Title: XP_020923822.1, 26S proteasome non-ATPase regulatory subunit 5 in Sus scrofa

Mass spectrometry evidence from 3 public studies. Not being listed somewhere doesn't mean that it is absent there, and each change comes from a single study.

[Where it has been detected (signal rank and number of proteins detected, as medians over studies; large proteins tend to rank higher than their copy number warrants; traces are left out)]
  muscle satellite cells: no. 1100 of 2700 (1 study)
  skeletal muscle (thigh): no. 990 of 1700 (1 study)
  skeletal muscle (upper arm): no. 1000 of 1600 (1 study)
  skeletal muscle: no. 1300 of 2100 (1 study)
  heart: no. 1200 of 1700 (1 study)